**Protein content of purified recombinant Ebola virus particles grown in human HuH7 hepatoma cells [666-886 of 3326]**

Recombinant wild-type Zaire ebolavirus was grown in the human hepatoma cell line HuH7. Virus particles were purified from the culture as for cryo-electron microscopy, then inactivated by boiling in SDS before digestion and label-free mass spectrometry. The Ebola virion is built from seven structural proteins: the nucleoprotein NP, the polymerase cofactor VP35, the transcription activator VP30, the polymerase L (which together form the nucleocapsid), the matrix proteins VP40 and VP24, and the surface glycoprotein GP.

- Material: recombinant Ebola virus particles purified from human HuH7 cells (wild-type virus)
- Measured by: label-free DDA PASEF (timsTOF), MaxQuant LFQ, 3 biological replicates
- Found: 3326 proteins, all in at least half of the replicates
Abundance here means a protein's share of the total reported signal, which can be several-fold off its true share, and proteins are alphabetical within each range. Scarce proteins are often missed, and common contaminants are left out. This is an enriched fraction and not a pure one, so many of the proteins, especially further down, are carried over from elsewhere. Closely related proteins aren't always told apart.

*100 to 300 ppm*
- ABCC4 – ATP-binding cassette sub-family C member 4: known location: basolateral cell membrane and apical cell membrane
- ACAA1 – 3-ketoacyl-CoA thiolase, peroxisomal: known location: peroxisome
- ACAA2 – 3-ketoacyl-CoA thiolase, mitochondrial: known location: mitochondrion
- ACACA – Acetyl-CoA carboxylase 1: known location: cytoplasm and cytosol
- ACOT13 – Acyl-coenzyme A thioesterase 13: known location: cytoplasm and cytosol
- ADAM10 – Disintegrin and metalloproteinase domain-containing protein 10: known location: cell membrane and Golgi
- ADH5 – Alcohol dehydrogenase class-3: known location: cytoplasm
- AHCYL1 – S-adenosylhomocysteine hydrolase-like protein 1: known location: endoplasmic reticulum and cytoplasm
- ANO6 – Anoctamin-6: known location: cell membrane
- AP3D1 – AP-3 complex subunit delta-1: known location: cytoplasm and Golgi
- ARL8B – ADP-ribosylation factor-like protein 8B: known location: late endosome membrane and lysosome
- ARPC1B – Actin-related protein 2/3 complex subunit 1B: known location: cytoplasm and cytoskeleton
- ARPC2 – Actin-related protein 2/3 complex subunit 2: known location: cytoplasm and cytoskeleton
- ARPC3 – Actin-related protein 2/3 complex subunit 3: known location: cytoplasm and cytoskeleton
- ASNS – Asparagine synthetase [glutamine-hydrolyzing]
- ATP2B2 – Plasma membrane calcium-transporting ATPase 2: known location: cell membrane and synapse
- ATP5MG – ATP synthase F(0) complex subunit g, mitochondrial: known location: mitochondrion
- ATP5MK – ATP synthase F(0) complex subunit k, mitochondrial: known location: mitochondrion
- ATP5PB – ATP synthase peripheral stalk subunit b, mitochondrial: known location: mitochondrion
- ATP5PD – ATP synthase peripheral stalk subunit d, mitochondrial: known location: mitochondrion
- ATP6V1A – V-type proton ATPase catalytic subunit A: known location: cytoplasm and cytosol
- ATP6V1B2 – V-type proton ATPase subunit B, brain isoform: known location: apical cell membrane and melanosome
- ATP6V1E1 – V-type proton ATPase subunit E 1: known location: apical cell membrane and cytoplasmic vesicle
- ATRIP – ATR-interacting protein: known location: nucleus
- ATXN2L – Ataxin-2-like protein: known location: membrane and cytoplasm
- AURKA – Aurora kinase A: known location: cytoplasm and cytoskeleton
- BAIAP2L1 – BAR/IMD domain-containing adapter protein 2-like 1: known location: cytoplasm and cytoskeleton
- BCAP31 – B-cell receptor-associated protein 31: known location: endoplasmic reticulum
- BPNT2 – Golgi-resident adenosine 3',5'-bisphosphate 3'-phosphatase: known location: Golgi
- BROX – BRO1 domain-containing protein BROX: known location: nucleus
- BUB3 – Mitotic checkpoint protein BUB3: known location: nucleus and chromosome
- C1QBP – Complement component 1 Q subcomponent-binding protein, mitochondrial: known location: mitochondrion and nucleus
- CACYBP – Calcyclin-binding protein: known location: nucleus and cytoplasm
- CALU – Calumenin: known location: endoplasmic reticulum and Golgi
- CARHSP1 – Calcium-regulated heat-stable protein 1: known location: cytoplasm and p-body
- CBX3 – Chromobox protein homolog 3: known location: nucleus
- CCNB1 – G2/mitotic-specific cyclin-B1: known location: cytoplasm and nucleus
- CD7 – T-cell antigen CD7: known location: membrane
- CDC20 – Cell division cycle protein 20 homolog: known location: cytoplasm and cytoskeleton
- CERS2 – Ceramide synthase 2: known location: endoplasmic reticulum
- CLRN3 – Clarin-3: known location: membrane
- CNN2 – Calponin-2
- CNOT1 – CCR4-NOT transcription complex subunit 1: known location: cytoplasm and p-body
- CNPY2 – Protein canopy homolog 2: known location: endoplasmic reticulum
- CORO1B – Coronin-1B: known location: cytoplasm and cytoskeleton
- CORO1C – Coronin-1C: known location: cell membrane and cell projection
- CPD – Carboxypeptidase D: known location: cell membrane
- CPNE8 – Copine-8
- CSDE1 – Cold shock domain-containing protein E1: known location: cytoplasm and stress granule
- CSNK1A1/CSNK1A1L – Casein kinase I isoform alpha: known location: cytoplasm and cytoskeleton
- CSNK1D – Casein kinase I isoform delta: known location: cytoplasm and nucleus
- CTPS1 – CTP synthase 1: known location: cytoplasm and cytosol
- CTTN – Src substrate cortactin: known location: cytoplasm and cytoskeleton
- CYP51A1 – Lanosterol 14-alpha demethylase: known location: endoplasmic reticulum and microsome membrane
- DCTN1 – Dynactin subunit 1: known location: cytoplasm and cytoskeleton
- DDX18 – ATP-dependent RNA helicase DDX18: known location: nucleus and nucleolus
- DDX59 – Probable ATP-dependent RNA helicase DDX59: known location: cytoplasm and nucleus
- DDX6 – Probable ATP-dependent RNA helicase DDX6: known location: cytoplasm and p-body
- DHX30 – ATP-dependent RNA helicase DHX30: known location: cytoplasm and mitochondrion
- DIP2B – Disco-interacting protein 2 homolog B: known location: cell projection and dendrite
- DLAT – Dihydrolipoyllysine-residue acetyltransferase component of pyruvate dehydrogenase complex, mitochondrial: known location: mitochondrion
- DNAJB11 – DnaJ homolog subfamily B member 11: known location: endoplasmic reticulum
- DNAJC7 – DnaJ homolog subfamily C member 7: known location: cytoplasm and nucleus
- DPYSL2 – Dihydropyrimidinase-related protein 2: known location: cytoplasm and cytosol
- DUSP9 – Dual specificity protein phosphatase 9: known location: cytoplasm
- ECH1 – Delta(3,5)-Delta(2,4)-dienoyl-CoA isomerase, mitochondrial: known location: mitochondrion and peroxisome
- ECHS1 – Enoyl-CoA hydratase, mitochondrial: known location: mitochondrion
- EIF3G – Eukaryotic translation initiation factor 3 subunit G: known location: cytoplasm and nucleus
- EIF3H – Eukaryotic translation initiation factor 3 subunit H: known location: cytoplasm
- EIF3M – Eukaryotic translation initiation factor 3 subunit M: known location: cytoplasm
- EIF5 – Eukaryotic translation initiation factor 5: known location: cytoplasm
- EIF5B – Eukaryotic translation initiation factor 5B: known location: cytoplasm
- EML4 – Echinoderm microtubule-associated protein-like 4: known location: cytoplasm and cytoskeleton
- EPHX1 – Epoxide hydrolase 1: known location: microsome membrane and endoplasmic reticulum
- ERGIC1 – Endoplasmic reticulum-Golgi intermediate compartment protein 1: known location: endoplasmic reticulum and Golgi
- ERLIN1 – Erlin-1: known location: endoplasmic reticulum
- ESD – S-formylglutathione hydrolase: known location: cytoplasm and cytoplasmic vesicle
- EXOSC3 – Exosome complex component RRP40: known location: cytoplasm and nucleus
- FAM3C – Protein FAM3C: known location: secreted and cytoplasmic vesicle
- FAM83H – Protein FAM83H: known location: cytoplasm and cytoskeleton
- FARSA – Phenylalanine--tRNA ligase alpha subunit: known location: cytoplasm
- FDPS – Farnesyl pyrophosphate synthase: known location: cytoplasm
- FKBP1A – Peptidyl-prolyl cis-trans isomerase FKBP1A: known location: cytoplasm and cytosol
- FLOT2 – Flotillin-2: known location: cell membrane and membrane
- FSCN1 – Fascin: known location: cytoplasm and cytosol
- GCLM – Glutamate--cysteine ligase regulatory subunit
- GDI2 – Rab GDP dissociation inhibitor beta: known location: cytoplasm and membrane
- GEMIN5 – Gem-associated protein 5: known location: nucleus and nucleoplasm
- GGH – Gamma-glutamyl hydrolase: known location: secreted and extracellular space
- GNAI2 – Guanine nucleotide-binding protein G(i) subunit alpha-2: known location: cytoplasm and cytoskeleton
- GOLGB1 – Golgin subfamily B member 1: known location: Golgi
- GPC6 – Glypican-6: known location: cell membrane and secreted
- GPI – Glucose-6-phosphate isomerase: known location: cytoplasm and secreted
- GRHPR – Glyoxylate reductase/hydroxypyruvate reductase
- GSK3B – Glycogen synthase kinase-3 beta: known location: cytoplasm and nucleus
- H2AX – Histone H2AX: known location: nucleus and chromosome
- HABP2 – Factor VII-activating protease: known location: secreted
- HBS1L – HBS1-like protein: known location: cytoplasm
- HNF4A – Hepatocyte nuclear factor 4-alpha: known location: nucleus
- HNRNPUL1 – Heterogeneous nuclear ribonucleoprotein U-like protein 1: known location: nucleus
- HNRNPUL2 – Heterogeneous nuclear ribonucleoprotein U-like protein 2: known location: nucleus
- HSPA2 – Heat shock-related 70 kDa protein 2: known location: cytoplasm and cytoskeleton
- HSPH1 – Heat shock protein 105 kDa: known location: cytoplasm
- ILF2 – Interleukin enhancer-binding factor 2: known location: nucleus and nucleolus
- INTS6 – Integrator complex subunit 6: known location: nucleus and chromosome
- IQGAP1 – Ras GTPase-activating-like protein IQGAP1: known location: cell membrane and nucleus
- KARS1 – Lysine--tRNA ligase: known location: cytoplasm and cytosol
- KIF21A – Kinesin-like protein KIF21A: known location: cytoplasm and cytoskeleton
- KIF5B – Kinesin-1 heavy chain: known location: cytoplasm and cytoskeleton
- LAMA5 – Laminin subunit alpha-5: known location: secreted and extracellular space
- LAMB1 – Laminin subunit beta-1: known location: secreted and extracellular space
- LASP1 – LIM and SH3 domain protein 1: known location: cytoplasm and cell cortex
- LBR – Delta(14)-sterol reductase LBR: known location: nucleus and endoplasmic reticulum
- LMAN2 – Vesicular integral-membrane protein VIP36: known location: endoplasmic reticulum and Golgi
- LSS – Lanosterol synthase: known location: endoplasmic reticulum
- LTV1 – Protein LTV1 homolog: known location: cytoplasm
- LUZP1 – Leucine zipper protein 1: known location: cytoplasm and cytoskeleton
- MAN1A1 – Mannosyl-oligosaccharide 1,2-alpha-mannosidase IA: known location: Golgi
- MARCKS – Myristoylated alanine-rich C-kinase substrate: known location: cell membrane and cytoplasm
- MCM6 – DNA replication licensing factor MCM6: known location: nucleus and chromosome
- MLEC – Malectin: known location: endoplasmic reticulum
- MMP14 – Matrix metalloproteinase-14: known location: cell membrane and melanosome
- MT-CO2 – Cytochrome c oxidase subunit 2: known location: mitochondrion
- MTA2 – Metastasis-associated protein MTA2: known location: nucleus
- MYADM – Myeloid-associated differentiation marker: known location: membrane
- MYDGF – Myeloid-derived growth factor: known location: secreted and endoplasmic reticulum
- MYH14 – Myosin-14
- NACA – Nascent polypeptide-associated complex subunit alpha, muscle-specific form: known location: cytoplasm and nucleus
- NANS – N-acetylneuraminate-9-phosphate synthase
- NARS1 – Asparagine--tRNA ligase, cytoplasmic: known location: cytoplasm
- NAV2 – Neuron navigator 2: known location: nucleus
- NCAPG – Condensin complex subunit 3: known location: nucleus and cytoplasm
- NEDD4 – E3 ubiquitin-protein ligase NEDD4: known location: cytoplasm and nucleus
- NHP2 – H/ACA ribonucleoprotein complex subunit 2: known location: nucleus and nucleolus
- NID1 – Nidogen-1: known location: secreted and extracellular space
- NIPSNAP1 – Protein NipSnap homolog 1: known location: mitochondrion
- NSDHL – Sterol-4-alpha-carboxylate 3-dehydrogenase, decarboxylating: known location: endoplasmic reticulum and lipid droplet
- NSUN2 – RNA cytosine C(5)-methyltransferase NSUN2: known location: nucleus and nucleolus
- NUP205 – Nuclear pore complex protein Nup205: known location: nucleus and nuclear pore complex
- OAT – Ornithine aminotransferase, mitochondrial: known location: mitochondrion
- PABPC4 – Polyadenylate-binding protein 4: known location: cytoplasm
- PBXIP1 – Pre-B-cell leukemia transcription factor-interacting protein 1: known location: cytoplasm and cytoskeleton
- PCMT1 – Protein-L-isoaspartate(D-aspartate) O-methyltransferase: known location: cytoplasm and cytosol
- PDLIM7 – PDZ and LIM domain protein 7: known location: cytoplasm and cytoskeleton
- PDZK1/PDZK1P1 – Na(+)/H(+) exchange regulatory cofactor NHE-RF3: known location: membrane and cell membrane
- PIN1 – Peptidyl-prolyl cis-trans isomerase NIMA-interacting 1: known location: nucleus and cytoplasm
- PPP5C – Serine/threonine-protein phosphatase 5: known location: nucleus and cytoplasm
- PRDX2 – Peroxiredoxin-2: known location: cytoplasm
- PRMT5 – Protein arginine N-methyltransferase 5: known location: cytoplasm and nucleus
- PRPF40A – Pre-mRNA-processing factor 40 homolog A: known location: nucleus
- PRPF6 – Pre-mRNA-processing factor 6: known location: nucleus and nucleoplasm
- PSMA5 – Proteasome subunit alpha type-5: known location: cytoplasm and nucleus
- PSMA7 – Proteasome subunit alpha type-7: known location: cytoplasm and nucleus
- PSMB1 – Proteasome subunit beta type-1: known location: cytoplasm and nucleus
- PSMC4 – 26S proteasome regulatory subunit 6B: known location: cytoplasm and nucleus
- PSMD4 – 26S proteasome non-ATPase regulatory subunit 4
- PSMD6 – 26S proteasome non-ATPase regulatory subunit 6
- PSMD8 – 26S proteasome non-ATPase regulatory subunit 8
- PTBP1 – Polypyrimidine tract-binding protein 1: known location: nucleus
- PYGB – Glycogen phosphorylase, brain form
- RAB18 – Ras-related protein Rab-18: known location: endoplasmic reticulum and Golgi
- RAB21 – Ras-related protein Rab-21: known location: endoplasmic reticulum and Golgi
- RAB5A – Ras-related protein Rab-5A: known location: cell membrane and early endosome membrane
- RAB5B – Ras-related protein Rab-5B: known location: cell membrane and early endosome membrane
- RAB8A – Ras-related protein Rab-8A: known location: cell membrane and Golgi
- RALA – Ras-related protein Ral-A: known location: cell membrane and cleavage furrow
- RALB – Ras-related protein Ral-B: known location: cell membrane and midbody
- RANBP1 – Ran-specific GTPase-activating protein
- RBBP7 – Histone-binding protein RBBP7: known location: nucleus
- RCC1 – Regulator of chromosome condensation: known location: nucleus and chromosome
- RDH11 – Retinol dehydrogenase 11: known location: endoplasmic reticulum
- RSL1D1 – Ribosomal L1 domain-containing protein 1: known location: nucleus and nucleolus
- SCAMP2 – Secretory carrier-associated membrane protein 2: known location: Golgi and recycling endosome membrane
- SCP2 – Sterol carrier protein 2: known location: peroxisome and cytoplasm
- SEC13 – Protein SEC13 homolog: known location: cytoplasmic vesicle and copii-coated vesicle membrane
- SEC61G – Protein transport protein Sec61 subunit gamma: known location: endoplasmic reticulum
- SEPTIN11 – Septin-11: known location: cytoplasm and cytoskeleton
- SERBP1 – SERPINE1 mRNA-binding protein 1: known location: cytoplasm and nucleus
- SF3B6 – Splicing factor 3B subunit 6: known location: nucleus
- SH3GL1 – Endophilin-A2: known location: cytoplasm and early endosome membrane
- SLC25A1 – Tricarboxylate transport protein, mitochondrial: known location: mitochondrion
- SLC35A2 – UDP-galactose translocator: known location: endoplasmic reticulum and Golgi
- SLC7A2 – Cationic amino acid transporter 2: known location: cell membrane
- SMARCE1 – SWI/SNF-related matrix-associated actin-dependent regulator of chromatin subfamily E member 1: known location: nucleus
- SMC2 – Structural maintenance of chromosomes protein 2: known location: nucleus and cytoplasm
- SMC4 – Structural maintenance of chromosomes protein 4: known location: nucleus and cytoplasm
- SMC5 – Structural maintenance of chromosomes protein 5: known location: nucleus and chromosome
- SNRPA1 – U2 small nuclear ribonucleoprotein A': known location: nucleus
- SNRPD2 – Small nuclear ribonucleoprotein Sm D2: known location: cytoplasm and cytosol
- SPATS2 – Spermatogenesis-associated serine-rich protein 2: known location: cytoplasm
- SRSF10 – Serine/arginine-rich splicing factor 10: known location: nucleus and cytoplasm
- SSR3 – Translocon-associated protein subunit gamma: known location: endoplasmic reticulum
- STT3A – Dolichyl-diphosphooligosaccharide--protein glycosyltransferase subunit STT3A: known location: endoplasmic reticulum
- STX7 – Syntaxin-7: known location: early endosome membrane
- SYNE1 – Nesprin-1: known location: nucleus and cytoplasm
- TBCC – Tubulin-specific chaperone C: known location: cytoplasm
- TBK1 – Serine/threonine-protein kinase TBK1: known location: cytoplasm
- TIA1 – Cytotoxic granule associated RNA binding protein TIA1: known location: nucleus and cytoplasm
- TJP2 – Tight junction protein 2: known location: cell junction and adherens junction
- TM9SF3 – Transmembrane 9 superfamily member 3: known location: membrane
- TMBIM1 – Protein lifeguard 3: known location: membrane and lysosome
- TMED5 – Transmembrane emp24 domain-containing protein 5: known location: endoplasmic reticulum and Golgi
- TMEM33 – Transmembrane protein 33: known location: endoplasmic reticulum and melanosome
- TMX1 – Thioredoxin-related transmembrane protein 1: known location: endoplasmic reticulum and mitochondrion
- TRIM71 – E3 ubiquitin-protein ligase TRIM71: known location: cytoplasm and p-body
- TTLL12 – Tubulin--tyrosine ligase-like protein 12: known location: cytoplasm and midbody
- TXN – Thioredoxin: known location: nucleus and cytoplasm
- TXNDC5 – Thioredoxin domain-containing protein 5: known location: endoplasmic reticulum
- UBE2M – NEDD8-conjugating enzyme Ubc12
- UBE2V1 – Ubiquitin-conjugating enzyme E2 variant 1: known location: nucleus
- UGGT1 – UDP-glucose:glycoprotein glucosyltransferase 1: known location: endoplasmic reticulum
- UQCRC1 – Cytochrome b-c1 complex subunit 1, mitochondrial: known location: mitochondrion
- VAPA – Vesicle-associated membrane protein-associated protein A: known location: endoplasmic reticulum and cell membrane
- VPS35 – Vacuolar protein sorting-associated protein 35: known location: cytoplasm and membrane
- VPS4B – Vacuolar protein sorting-associated protein 4B: known location: late endosome membrane
- VTA1 – Vacuolar protein sorting-associated protein VTA1 homolog: known location: cytoplasm and endosome membrane
- WASF2 – Actin-binding protein WASF2: known location: cytoplasm and cytoskeleton
- WDR82 – WD repeat-containing protein 82: known location: nucleus and chromosome
- YARS1 – Tyrosine--tRNA ligase, cytoplasmic: known location: cytoplasm and nucleus
- YWHAG – 14-3-3 protein gamma: known location: cytoplasm and cytosol
- YWHAQ – 14-3-3 protein theta: known location: cytoplasm